## ZMO1808 (Uncharacterized protein), Zymomonas mobilis

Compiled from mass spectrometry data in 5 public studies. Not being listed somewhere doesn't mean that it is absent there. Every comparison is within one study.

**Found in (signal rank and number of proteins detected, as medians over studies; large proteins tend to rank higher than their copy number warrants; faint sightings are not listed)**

cultured cells: #920 of 1600 (3 studies, 520 to 1100)

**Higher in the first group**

anaerobic minimal-medium cultures of Zymomonas mobilis ZM4 grown on glucose; ammonium-limited shift to N2 fixation (2 h) vs ammonium-replete control at 2 h: 1.5× (n=2)
anaerobic minimal-medium cultures of Zymomonas mobilis ZM4 grown on glucose; 6 h vs first sample during ammonium-limited shift to N2 fixation: 3× (n=3)
Zymomonas mobilis ZM4 cultures grown anaerobically; 50% hydrolysate vs minimal medium: 1.7× (n=3)
Zymomonas mobilis ZM4 cultures grown anaerobically; 100% hydrolysate vs minimal medium: 1.8× (n=3)

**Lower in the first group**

Zymomonas mobilis ZM4 cells grown in rich medium with glucose; aerobic vs anaerobic growth, rich medium, stationary phase: 1.5× (n=3)
anaerobic minimal-medium cultures of Zymomonas mobilis ZM4 grown on glucose; 15 mM NH4Cl added for 120 min vs N2-fixing control without ammonium: 1.5× (n=2)
Zymomonas mobilis ZM4 cultures grown anaerobically; 0.15 M isobutanol vs untreated minimal medium: 2× (n=4)